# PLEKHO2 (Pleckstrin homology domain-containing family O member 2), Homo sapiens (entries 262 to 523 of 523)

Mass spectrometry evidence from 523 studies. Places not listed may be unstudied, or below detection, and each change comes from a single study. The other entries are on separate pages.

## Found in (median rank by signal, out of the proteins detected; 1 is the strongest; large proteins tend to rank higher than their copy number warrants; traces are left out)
KG-1a cells  rank 3400 of 6000 (1 study)
KG-1 cells  rank 3400 of 6000 (1 study)
umbilical vein endothelial cells  rank 3400 of 5900 (3 studies, 2600 to 3400)
PANC-1 cells  rank 4100 of 8600 (1 study)
kidney tubulointerstitium  rank 3700 of 6800 (1 study)
ME-1 cells  rank 3400 of 5800 (1 study)
cerebral organoids  rank 3700 of 6800 (2 studies, 3200 to 4200)
CD34+ bone marrow cells  rank 2900 of 4100 (1 study)
MM6 cells  rank 3400 of 5900 (1 study)
OCI-AML2 cells  rank 3500 of 6100 (1 study)
A375 cells  rank 3600 of 6500 (8 studies, middle half 3300 to 3900)
U2OS cells  rank 3900 of 7400 (9 studies, middle half 3800 to 4400)
DAOY cells  rank 3800 of 7000 (1 study)
PLB-985 cells  rank 3500 of 5900 (1 study)
induced pluripotent stem cells  rank 4000 of 7800 (9 studies, middle half 3800 to 4700)
HCT116 cells  rank 4100 of 8300 (5 studies, 4000 to 7100)
OPM-2 cells  rank 4100 of 8100 (1 study)
choroid plexus organoids  rank 3600 of 6300 (1 study)
hESC-derived organoids  rank 3900 of 7200 (1 study)
ML-2 cells  rank 3500 of 5800 (1 study)
Hs 578T cells  rank 3500 of 5800 (1 study)
medulloblastoma tumor  rank 4200 of 8300 (1 study)
SET-2 cells  rank 3600 of 5900 (1 study)
KYSE-270 cells  rank 4300 of 8300 (1 study)
EA.hy926 cells  rank 4200 of 7900 (2 studies, 3000 to 5300)
MD55A3 cells  rank 4100 of 7700 (1 study)
1BR3-hTERT cells  rank 4100 of 7400 (1 study)
entorhinal cortex  rank 3300 of 4800 (1 study)
hTERT RPE-1 cells  rank 4200 of 7800 (2 studies, 3900 to 4500)
TIG-3 cells  rank 3900 of 6700 (1 study)
GSC456 glioblastoma stem cells  rank 4000 of 7000 (1 study)
OCI-Ly1 cells  rank 4200 of 7900 (1 study)
SW480 cells  rank 4500 of 8800 (2 studies, 3900 to 5000)
astrocytes (Homo sapiens with Severe acute respiratory syndrome coronavirus 2)  rank 3600 of 5600 (1 study)
THP-1 cells (Homo sapiens with Semliki Forest virus)  rank 3400 of 4900 (1 study)
PC-3 cells  rank 4200 of 7700 (2 studies, 3400 to 5100)
naive T cells  rank 3600 of 5400 (1 study)
cerebral cortex  rank 3600 of 5600 (3 studies, 2400 to 4200)
astrocytes  rank 3600 of 5600 (1 study)
embryonic stem cells  rank 4100 of 7200 (5 studies, 2900 to 5100)
CD4+ CAR-T cells  rank 3500 of 5100 (1 study)
iPSC-derived midbrain progenitor cells  rank 4000 of 6700 (1 study)
MEG-01 cells  rank 4200 of 7300 (2 studies, 3400 to 5100)
GAMG cells  rank 4100 of 7000 (2 studies, 3100 to 5100)
T-ALL cells  rank 4300 of 7500 (1 study)
MDA-MB-231 cells  rank 4600 of 8500 (4 studies, 3600 to 6500)
KURAMOCHI cells  rank 3500 of 5100 (1 study)
astrocytes (Homo sapiens with Human immunodeficiency virus 1 with Severe acute respiratory syndrome coronavirus 2)  rank 3700 of 5600 (1 study)
RS4;11 cells  rank 3800 of 5800 (1 study)
trophectoderm-like cells  rank 4700 of 8600 (1 study)
MIA PaCa-2 cells  rank 3600 of 5200 (1 study)
MV4-11 cells  rank 4200 of 7000 (4 studies, 3500 to 4400)
osteoblasts  rank 4300 of 7100 (1 study)
EOL-1 cells  rank 3900 of 5900 (1 study)
iPSC-derived astrocytes  rank 4200 of 6900 (3 studies, 2600 to 4200)
JJN-3 cells  rank 4700 of 8400 (1 study)
retinal pigment epithelium  rank 4300 of 7100 (1 study)
A431 cells  rank 4600 of 7900 (1 study)
HFFF2 cells (Homo sapiens with Human betaherpesvirus 5)  rank 4200 of 6800 (1 study)
SUM159PT cells  rank 4100 of 6400 (2 studies, 3700 to 4500)
OCI-AML5 cells  rank 4000 of 5900 (1 study)
U-87 MG cells  rank 4600 of 7900 (2 studies, 4200 to 5000)
OV231 cells  rank 4400 of 7200 (1 study)
SK-MEL-147 cells  rank 4700 of 8000 (1 study)
left ventricle  rank 4100 of 6200 (3 studies, 3400 to 4900)
LP-1 cells  rank 4800 of 8100 (1 study)
TEX cells  rank 4400 of 6800 (1 study)
proximal tubular epithelial cells  rank 4400 of 6400 (1 study)
MEL202 R625G-DEG cells  rank 4900 of 7900 (1 study)
HMC3 cells  rank 5000 of 8200 (1 study)
cervical squamous cell carcinoma cells  rank 4400 of 6300 (1 study)
LS1034 cells  rank 4900 of 7900 (1 study)
induced neurons  rank 4600 of 7000 (2 studies, 4000 to 5300)
A549 cells  rank 5000 of 7900 (5 studies, 3100 to 6600)
Ishikawa cells  rank 4600 of 6800 (1 study)
transplanted colon organoids  rank 4600 of 6700 (1 study)
1321N1 cells  rank 5900 of 11000 (1 study)
fibroblasts (Homo sapiens with Human betaherpesvirus 5)  rank 4700 of 6900 (1 study)
SEM cells  rank 5200 of 8100 (1 study)
HEK293T cells  rank 5100 of 8000 (2 studies, 4000 to 6200)
SH-SY5Y cells  rank 5400 of 8900 (6 studies, 4600 to 6200)
lymphoma cell lines  rank 5500 of 9100 (1 study)
MCF-7 cells  rank 5200 of 7800 (1 study)
SU.86.86 cells  rank 5200 of 7900 (1 study)
LM2 cells  rank 5100 of 7400 (1 study)
BLM cells  rank 5200 of 7700 (1 study)
K562 cells  rank 5200 of 7500 (3 studies, 3000 to 5500)
NCI-H1975 cells  rank 5400 of 7900 (1 study)
NCI-H2030 cells  rank 5400 of 7900 (1 study)
Jurkat cells  rank 5500 of 8100 (4 studies, 4700 to 6000)
iPSC-derived neural cells  rank 5700 of 8300 (1 study)
iPSC-derived cardiomyocytes  rank 6500 of 11000 (1 study)
Huh7 cells  rank 6300 of 10000 (2 studies, 6000 to 6700)
LS180 cells  rank 6800 of 11000 (1 study)
HEK293 cells  rank 6800 of 9800 (2 studies, 5900 to 7600)
Merkel cell carcinoma xenograft tumor (Homo sapiens with Mus musculus)  rank 7200 of 11000 (1 study)

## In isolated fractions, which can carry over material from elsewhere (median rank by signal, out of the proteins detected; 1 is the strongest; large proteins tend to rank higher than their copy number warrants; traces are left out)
metastatic melanoma tissue, extracellular vesicles  rank 790 of 6000 (1 study)
appendix, lysosome-enriched fraction  rank 510 of 2100 (1 study)
ascites, extracellular vesicles  rank 700 of 2900 (1 study)
plasma cells, cell surface  rank 1000 of 3500 (1 study)
foreskin fibroblasts, cytoplasm  rank 1500 of 5900 (1 study)
engineered vascular tissue, soluble extract  rank 2300 of 8100 (1 study)

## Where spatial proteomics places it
cytosol  U2OS cells, NCI-H2009 cells, NCI-H727 cells, HFFF2 cells, HEK293 cells, SGBS adipocytes, SGBS preadipocytes, THP-1 cells, iNeurons, A549 cells
cytoplasm  MRC-5 cells, fibroblasts

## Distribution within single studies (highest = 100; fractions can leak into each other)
autonomic ganglia cancer cell lines 100, haematopoietic and lymphoid cancer cell lines 98, skin cancer cell lines 92, pleura cancer cell lines 56, down to biliary tract cancer cell lines 20
MDA-MB-157 cells 100, HCC1143 cells 81, HCC38 cells 73, BT-20 cells 69, down to HCC1419 cells 34
HCC1937 cells 100, BT-549 cells 86, MDA-MB-231 cells 86, SUM185PE cells 72, down to HCC2157 cells 51
Kupffer cells 100, liver sinusoidal endothelial cells 31, hepatic stellate cells 20
foreskin fibroblasts 100, induced pluripotent stem cells 43, embryoid bodies 33
foreskin fibroblasts 100, embryoid bodies 55, embryonic stem cells 54
foreskin fibroblasts 100, embryoid bodies 59, embryonic stem cells 49
PL-21 cells 100, SKM-1 cells 84, U-937 cells 70, OCI-AML3 cells 66, down to HEL92.1.7 cells 16
G-361 cells 100, RPMI-7951 cells 49, SK-MEL-1 cells 43, SH-4 cells 42, down to A375 cells 23
TALL-104 cells 100, COG-LL-356h cells 80, CCRF-SB cells 72, MHH-CALL-2 cells 71, down to NALM-6 cells 18
KYSE-270 cells 100, SU.86.86 cells 47, COR-L24 cells 13
HUVEC 100, iPSC-derived endothelial cells 56, induced pluripotent stem cells 10
fractions of trophectoderm stem cells: extracellular vesicles 100, whole 24
SK-N-AS cells 100, Jurkat cells 28, CAL-33 cells 28, HEK293T cells 20
U2OS cells 100, RPE1 cells 79, HCT116 cells 31, HEK293T cells 15
SNU-387 cells 100, PH5CH hepatocytes 34, SNU-182 cells 31, HLF cells 17, down to Huh7 cells 5
SK-MEL-2 cells 100, LPS141 cells 49, A431 cells 26, SK-MEL-147 cells 24, down to MCF7 cells 9
SNU-387 cells 100, PH5CH-LTm cells 55, PH5CM-LTb1 cells 41, PH5CH cells 34, down to Huh7 cells 5
fractions of neural stem cells: cytosol 100, whole 86, nucleus 33

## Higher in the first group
human 1BR3-hTERT immortalized fibroblasts | 6 Gy irradiation (48 h) vs untreated, in PBRM1 knockout cells | 1.4-fold (n=2)
human ASC/TERT1 adipose-derived mesenchymal stem cells carrying an empty vector | osteogenic induction for 14 days vs growth medium (day 0), mock control cells | 2.9-fold (n=3)
human ASC/TERT1 adipose-derived mesenchymal stem cells carrying a control shRNA vector | osteogenic induction for 14 days vs growth medium (day 0), control shRNA cells | 2.1-fold (n=3)
chromatin fraction of human BLaER1 cells | 24 h after induction vs uninduced, both DMSO vehicle | 3.6-fold (n=3)
engineered cardiac microtissues from human embryonic stem cell-derived cardiomyocytes and fibroblasts | hESC-macrophage engraftment vs no macrophages, day 3 | 1.9-fold (n=7)
engineered cardiac microtissues from human embryonic stem cell-derived cardiomyocytes and fibroblasts | hESC-macrophage engraftment vs no macrophages, day 14 | 1.9-fold (n=9)
colon mucosa from surgical resections of humans | inflamed Crohn's disease vs non-IBD control | 1.5-fold (n=8)
cultured human cells | covalent PIN1 inhibitor CL41 vs DMSO | 1.6-fold (n=2)
cultured human cells | covalent PIN1 inhibitor CL71 vs DMSO | 1.3-fold (n=2)
human Daoy medulloblastoma cells | LIN28B siRNA vs non-targeting control siRNA | 1.5-fold (n=3)
human EW-7 Ewing sarcoma cells with doxycycline-inducible EWSR1-FLI1 shRNA | doxycycline-induced EWSR1-FLI1 knockdown vs untreated | 1.8-fold (n=3)
patient-derived GNS166 glioma stem cells cultured as adherent neural stem cell cultures | 5 µM FRB56 vs untreated | 1.6-fold (n=4)
human HL-60 clone 15 cells | sodium butyrate (0.5 mM, 5 days) vs undifferentiated | 1.9-fold (n=4)
human HL-60 clone 15 cells | sodium butyrate plus IL-5 (5 days) vs undifferentiated | 1.8-fold (n=4)
human HT-1080 fibrosarcoma cells | elesclomol with CuCl2 vs vehicle (DMSO) | 1.4-fold (n=3)
NP-40-insoluble fraction of human IMR90 lung fibroblasts | replicative senescent vs proliferative | 1.6-fold (n=4)
proliferative early-passage human IMR90 lung fibroblasts | DMAG-17 (3 days) vs untreated | 2-fold (n=3)
proliferative early-passage human IMR90 lung fibroblasts | serum starvation (0.01% FBS, 1 day) vs complete medium | 2.5-fold (n=3)
infrarenal abdominal aorta tissue from human adults | aneurysm tissue without thrombus vs control aorta | 2.8-fold (n=5)
decellularized extracellular matrix deposited by iPSC-derived cardiac fibroblasts | pro-fibrotic conditions (no bFGF, higher seeding density) vs control (bFGF) | 2-fold (n=3)
human iPSC-derived endothelial cells vs human induced pluripotent stem cells | iPSC-derived endothelial cells (day 21) vs undifferentiated iPSCs | 4.5-fold (n=3)
formalin-fixed paraffin-embedded liver tissue from patients with hepatocellular carcinoma | lymphocyte-rich hepatocellular carcinoma vs adjacent normal tissue | 3.6-fold (n=13)
monocyte-derived myeloid cells from healthy human blood donors vs monocytes from healthy human blood donors | M1 macrophages vs monocytes | 2.5-fold (n=3)
monocyte-derived myeloid cells from healthy human blood donors vs monocytes from healthy human blood donors | M2 macrophages vs monocytes | 2.7-fold (n=3)
human MDA-MB-231 breast cancer cells | palbociclib (7 days) vs DMSO, in serum-containing medium | 1.6-fold (n=2)
human MDA-MB-231 breast cancer cells | palbociclib (7 days) vs DMSO, serum-free medium for the last 24 h | 1.5-fold (n=3)
human MDA-MB-231BR breast cancer cells | Plasmax vs DMEM culture medium | quantified only in Plasmax (n=3)
extracellular vesicles secreted by human MOLM-14 acute myeloid leukemia cells | 100 nM crenolanib vs DMSO control | 1.5-fold (n=3)
extracellular vesicles secreted by human MOLM-14 acute myeloid leukemia cells | 10 nM crenolanib plus 50 nM HPI-1 vs DMSO control | 1.5-fold (n=3)
human PaTu-8988T pancreatic cancer cells | 5 uM brequinar (24 h) vs DMSO | 2.1-fold (n=3)
human SEM B-cell acute lymphoblastic leukemia cells carrying an auxin-inducible degron on CTCF | CTCF degradation by IAA (24 h) vs untreated | 1.5-fold (n=3)
human SEM B-cell acute lymphoblastic leukemia cells carrying an auxin-inducible degron on CTCF | CTCF degradation by IAA (48 h) vs untreated | 1.6-fold (n=3)
human SH-SY5Y neuroblastoma cells | FT671 vs DMSO, undifferentiated | 1.6-fold (n=3)
human SH-SY5Y neuroblastoma cells | differentiation for 10 days vs undifferentiated, wild type | 1.6-fold (n=3)
human CAPN2-knockout THP-1 cells | PMA (24 h) vs untreated, in CAPN2 knockout cells | 3.3-fold (n=4)
PMA-differentiated human THP-1 macrophages vs human THP-1 cells | PMA-differentiated M0 macrophages vs undifferentiated THP-1 monocytes | 7.6-fold (n=3)
human U1 promonocytic cells latently infected with HIV-1 | prostratin vs untreated | 1.8-fold (n=3)
human U1 promonocytic cells latently infected with HIV-1 | DON vs untreated | 1.4-fold (n=3)
human U1 promonocytic cells latently infected with HIV-1 | DON plus prostratin vs untreated | 1.5-fold (n=3)
human U251 glioblastoma cells under continuous temozolomide treatment | temozolomide for 3 days vs untreated | 1.7-fold (n=5)
human U251 glioblastoma cells under continuous temozolomide treatment | temozolomide for 6 days vs untreated | 2-fold (n=5)
human U251 glioblastoma cells under continuous temozolomide treatment | temozolomide for 10 days vs untreated | 1.5-fold (n=5)
extracellular vesicles from human U266 multiple myeloma cells vs extracellular vesicles from human MM.1s multiple myeloma cells | U266 EVs vs MM.1s EVs | 5.7-fold (n=3)
human U937 promonocytic cells | prostratin vs untreated | 1.4-fold (n=3)
human U937 promonocytic cells | DON vs untreated | 1.4-fold (n=3)
human U937 promonocytic cells | DON plus prostratin vs untreated | 1.7-fold (n=3)
human WI-38 fibroblast cells | aging vs control | 2.1-fold

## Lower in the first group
adrenal gland tissue from children | adrenocortical tumour vs normal adrenal tissue | 1.6-fold (n=32)
primary B cells isolated from human peripheral blood and cultured | EBV infection (4 days) vs uninfected | 1.7-fold (n=3)
primary B cells isolated from human peripheral blood and cultured | EBV infection (7 days) vs uninfected | 1.5-fold (n=3)
primary B cells isolated from human peripheral blood and cultured | EBV infection (14 days) vs uninfected | 1.5-fold (n=3)
human bone marrow-derived mesenchymal stromal cells expanded in culture | adipogenic differentiation (14 days) vs undifferentiated | 4.1-fold (n=5)
embryoid bodies differentiated from human hi12 iPSCs vs human hi12 induced pluripotent stem cells | embryoid bodies vs iPSCs | 1.3-fold (n=3)
human HFF-1 foreskin fibroblasts | HCMV infection (72 h) vs mock, in wild-type cells | 1.6-fold (n=4)
human HL-60 acute myeloid leukemia cells | venetoclax-azacitidine resistant subline vs parental | 1.6-fold (n=4)
induced hepatocytes differentiated from human iPSCs in culture vs human induced pluripotent stem cells | induced hepatocytes vs iPSCs, both control | quantified only in iPSC control (n=5)
human hiPSC-derived Ngn2-induced neurons vs human hiPSCs | Ngn2-induced neurons (18 days) vs hiPSCs | 2.5-fold (n=2)
human induced pluripotent stem cells 201B7 vs human dermal fibroblasts HDF1388 in culture | iPSC 201B7 vs parental dermal fibroblasts | 5-fold (n=3)
human Ff-I01 iPSCs differentiated into hepatocyte-like cells in 2D culture | day 11 of differentiation vs day 0 iPSCs | 1.6-fold (n=3)
human Ff-I01 iPSCs differentiated into hepatocyte-like cells in 2D culture | day 13 of differentiation vs day 0 iPSCs | 2.2-fold (n=3)
human Ff-I01 iPSCs differentiated into hepatocyte-like cells in 2D culture | day 17 of differentiation vs day 0 iPSCs | 3-fold (n=2)
human Ff-I01 iPSCs differentiated into hepatocyte-like cells in 2D culture | day 21 of differentiation vs day 0 iPSCs | 3.1-fold (n=3)
human K029A melanoma cells | chronic BRAF-inhibitor resistant vs parental, both DMSO-treated | 2-fold (n=3)
IL-2 expanded human MAIT cells isolated from blood and cultured | stimulation (anti-CD3/CD28, IL-12, IL-18, 18 h) vs IL-2 only | 1.6-fold (n=4)
human MCF7 breast cancer cells | tamoxifen-resistant (TAMR) cells with 4-hydroxytamoxifen vs parental cells in normal medium | 1.8-fold (n=3)
surface proteins of human monocyte-derived macrophages differentiated in culture from CD14+ blood monocytes | interleukin-4 (M2a polarisation) vs M-CSF-only control | 1.9-fold (n=2)
primary human myotubes differentiated in culture from skeletal muscle myoblasts in serum-free medium | IGF1 supplementation vs none, day 5 of differentiation | 1.6-fold (n=4)
primary human myotubes differentiated in culture from skeletal muscle myoblasts in serum-free medium | IGF1 supplementation vs none, day 8 of differentiation | 1.7-fold (n=4)
primary human myotubes differentiated in culture from skeletal muscle myoblasts in serum-free medium | IGF1 supplementation vs none, day 9 of differentiation | 1.5-fold (n=4)
primary human myotubes differentiated in culture from skeletal muscle myoblasts in serum-free medium | day 10 vs day 1 of differentiation, with IGF1 | 1.7-fold (n=4)
in vitro differentiated human SGBS adipocytes | rosiglitazone vs DMSO (8 days) | 1.8-fold (n=3)
in vitro differentiated human SGBS adipocytes | 10 µM TBBPS vs DMSO (8 days) | 1.7-fold (n=4)
in vitro differentiated human SGBS adipocytes | 10 µM TCBPS vs DMSO (8 days) | 1.5-fold (n=4)
sputum of adults and adolescents | primary ciliary dyskinesia vs cystic fibrosis before therapy | 1.6-fold (n=29)
sputum of people with cystic fibrosis | ELX/TEZ/IVA treatment vs baseline before treatment | 1.7-fold (n=23)
human SW620 colorectal adenocarcinoma cells vs human SW480 colorectal adenocarcinoma cells | SW620 vs SW480 cells | 1.4-fold (n=3)

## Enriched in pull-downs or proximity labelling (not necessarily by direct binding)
streptavidin pull-downs from human A2780 ovarian cancer cells expressing mycBirA* | mycBirA*-Rab11a vs mycBirA* alone | quantified only in Rab11a (n=4)
streptavidin pull-downs from human A2780 ovarian cancer cells expressing mycBirA* | mycBirA*-Rab25 vs mycBirA* alone | quantified only in Rab25 (n=4)
streptavidin pull-downs of biotinylated proteins from CD9-knockout human A549 lung epithelial cells | CD9-TurboID vs cytosolic TurboID, 60 min biotin | quantified only in CD9 uninfected 60 min (n=3)
streptavidin pull-downs of biotinylated proteins from CD9-knockout human A549 lung epithelial cells | CD9-TurboID vs cytosolic TurboID, 240 min biotin | quantified only in CD9 uninfected 240 min (n=3)
streptavidin pull-downs of miniTurbo proximity labelling in human Flp-In T-REx 293 cells | LYN-miniTurbo pull-down vs GFP-miniTurbo, both DMSO | 6.3-fold (n=3)
streptavidin pull-downs of biotinylated proteins from human Jurkat T cells | Kv1.3-TurboID fusion pull-down vs non-TurboID control pull-down | quantified only in Kv1.3-TurboID (n=3)
BioID streptavidin pull-downs from human melanoma cells | MCAM-BirA*-HA pull-down vs Lyn11-BirA*-HA pull-down | 2.3-fold (n=3)
streptavidin pull-downs from human NB4 promyelocytic leukemia cells differentiated with ATRA for 7 days | BirA-KINDLIN3 vs wild type, both without added biotin | 7.5-fold (n=3)

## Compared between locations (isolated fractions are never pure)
Homo sapiens | primary adipocytes vs stromal vascular fraction | 1.6-fold higher (n=7)
archival FFPE triple-negative breast cancer tissue, laser-microdissected cellular neighborhoods | immune-enriched vs tumor-enriched cellular neighborhood | 8.5-fold higher (n=4)
Homo sapiens | cancer-associated fibroblasts vs cancer cell lines | 9.7-fold higher (n=3)
Homo sapiens CD4+ T cells | nucleus vs cytosol, resting cells | 3.6-fold lower (n=3)
Homo sapiens CD4+ T cells | membrane/organelle fraction vs cytosol, resting cells | 2.3-fold lower (n=3)
Homo sapiens | fibroblasts vs iPSCs | 2.2-fold higher (n=3)
Homo sapiens | foreskin fibroblasts vs H9 embryonic stem cells | 1.9-fold higher (n=3)
Homo sapiens | foreskin fibroblasts vs HS980 embryonic stem cells | 2-fold higher (n=3)
Homo sapiens foreskin fibroblasts | nuclear vs cytoplasmic fraction, mock-infected | 4.8-fold lower (n=3)
Homo sapiens | HLE cells vs PH5CH hepatocytes | 2.5-fold lower (n=3)
Homo sapiens | HT-29 cells vs iPSCs | 1.5-fold lower (n=3)
Homo sapiens | HUVECs vs iPSCs | 6.2-fold higher (n=3)
extracellular vesicles from conditioned medium of human Jurkat cells | 30,000 g pellet vs 10,000 g pellet | 2.7-fold higher (n=3)
extracellular vesicles from conditioned medium of human Jurkat cells | 100,000 g pellet vs 10,000 g pellet | 3.6-fold higher (n=3)
Homo sapiens | low-density vs normal-density neutrophils, both from G-CSF-treated donors | 2.3-fold lower (n=6)
laser-microdissected formalin-fixed paraffin-embedded lung sections from people with idiopathic pulmonary fibrosis | blood vessels vs alveoli | 2.8-fold higher (n=3)
Homo sapiens | monocytes vs CD8+ T cells | 3.6-fold higher (n=4)
human neural stem cells | nucleus vs whole cell input | 2.6-fold lower (n=4)
human neural stem cells | nucleus vs cytosol | 3-fold lower (n=4)
Homo sapiens | RKO cells vs iPSCs | 1.3-fold lower (n=3)
Homo sapiens trophectoderm stem cells | extracellular vesicles vs whole cell lysate | 4.5-fold higher (n=6)

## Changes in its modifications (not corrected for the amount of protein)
S164 phosphorylation (Q8TD55): washed blood platelets from healthy adult volunteers | CRP-XL (10 µg/ml, 5 min) vs resting | 7.1-fold higher (n=5)
S164 phosphorylation (Q8TD55): human cardiac myocytes (HCM) in culture | 10% serum (10 min) vs untreated | 7.7-fold higher (n=4)
S217 phosphorylation (Q8TD55): human cardiac myocytes (HCM) in culture | 10% serum (10 min) vs untreated | 220-fold higher (n=4)
S217 phosphorylation (Q8TD55): human HaCaT cells | 10% serum (10 min) vs untreated | 26-fold higher (n=4)
S217 phosphorylation (Q8TD55): human MIA PaCa-2 cells | 10% serum (10 min) vs untreated | 130-fold lower (n=4)
S273 phosphorylation (Q8TD55): differentiated human SGBS adipocytes at day 12 vs human SGBS preadipocytes | differentiated adipocytes (solvent) vs preadipocytes | quantified only in solvent (n=4)
S278 phosphorylation (Q8TD55): human HepG2 cells | 10% serum (10 min) vs untreated | 26-fold higher (n=4)
S278 phosphorylation (Q8TD55): differentiated human SGBS adipocytes at day 12 vs human SGBS preadipocytes | differentiated adipocytes (solvent) vs preadipocytes | quantified only in solvent (n=4)
S390 phosphorylation (Q8TD55): human BL-2 Burkitt lymphoma cells | 30 min anti-IgM stimulation vs unstimulated, both with DMSO solvent | 1.7-fold lower (n=2)
S390 phosphorylation (Q8TD55): human cardiac myocytes (HCM) in culture | 10% serum (10 min) vs untreated | 2.8-fold lower (n=4)
S390 phosphorylation (Q8TD55): human DLD-1 cells | 10% serum (10 min) vs untreated | 3-fold lower (n=4)
S390 phosphorylation (Q8TD55): human ML-1 cells | 10% serum (10 min) vs untreated | 250-fold lower (n=4)
S390 phosphorylation (Q8TD55): primary human monocyte-derived macrophages differentiated in vitro from blood CD14+ monocytes | M2a (M-CSF, then IL-4 and IL-13) vs M1 (GM-CSF, then LPS and IFN-γ) | 5.7-fold higher (n=4)
S390 phosphorylation (Q8TD55): differentiated human SGBS adipocytes at day 12 | 2 µM rosiglitazone vs solvent control | 15-fold higher (n=4)
S390 phosphorylation (Q8TD55): human skin-derived mast cells cultured from skin | SCF (8 min) vs untreated | 3-fold lower (n=3)
S433 phosphorylation (Q8TD55): human HaCaT cells | 10% serum (10 min) vs untreated | 12-fold higher (n=4)
S433 phosphorylation (Q8TD55): differentiated human SGBS adipocytes at day 12 | 2 µM rosiglitazone vs solvent control | 2.1-fold higher (n=4)
S439 phosphorylation (Q8TD55): human cardiac myocytes (HCM) in culture | 10% serum (10 min) vs untreated | 4.6-fold lower (n=4)
S439 phosphorylation (Q8TD55): human ML-1 cells | 10% serum (10 min) vs untreated | 2.5-fold lower (n=4)
S439 phosphorylation (Q8TD55): human skin-derived mast cells cultured from skin | SCF (8 min) vs untreated | 2-fold lower (n=3)
S439 phosphorylation (Q8TD55): human skin-derived mast cells cultured from skin | SCF (30 min) vs untreated | 3.1-fold lower (n=3)
S439 phosphorylation (Q8TD55): human skin-derived mast cells cultured from foreskin tissue | SCF (8 min) vs untreated | 2-fold lower (n=3)
S439 phosphorylation (Q8TD55): human skin-derived mast cells cultured from foreskin tissue | SCF (30 min) vs untreated | 3.1-fold lower (n=3)
S468 phosphorylation (Q8TD55): washed blood platelets from healthy adult volunteers | CRP-XL (10 µg/ml, 5 min) vs resting | 2.9-fold higher (n=5)
T215 phosphorylation (Q8TD55): human MIA PaCa-2 cells | 10% serum (10 min) vs untreated | 7.8-fold lower (n=4)
T224 phosphorylation (Q8TD55): differentiated human SGBS adipocytes at day 12 | 2 µM rosiglitazone vs solvent control | 4.1-fold lower (n=4)
T224 phosphorylation (Q8TD55): human SU-DHL-4 cells | additional 10% serum (10 min) vs untreated | 1.7-fold higher (n=4)
T232 phosphorylation (Q8TD55): differentiated human SGBS adipocytes at day 12 vs human SGBS preadipocytes | differentiated adipocytes (solvent) vs preadipocytes | 1.9-fold higher (n=4)
T311 phosphorylation (Q8TD55): washed blood platelets from healthy adult volunteers | CRP-XL (10 µg/ml, 5 min) vs resting | 1.3-fold lower (n=5)
T311 phosphorylation (Q8TD55): differentiated human SGBS adipocytes at day 12 | 2 µM rosiglitazone vs solvent control | 1.6-fold lower (n=4)
T311 phosphorylation (Q8TD55): differentiated human SGBS adipocytes at day 12 vs human SGBS preadipocytes | differentiated adipocytes (solvent) vs preadipocytes | 13-fold higher (n=4)
T364 phosphorylation (Q8TD55): human 59M ovarian cancer cells | CT45 siRNA vs control siRNA, untreated | 1.7-fold lower (n=4)
T364 phosphorylation (Q8TD55): human A375 melanoma cells | BRAF inhibitor-resistant vs sensitive A375 cells | 13-fold lower (n=3)
T364 phosphorylation (Q8TD55): human pluripotent stem cells differentiating into cerebral organoids | 4 days vs 0 min of differentiation | 1.7-fold higher (n=4)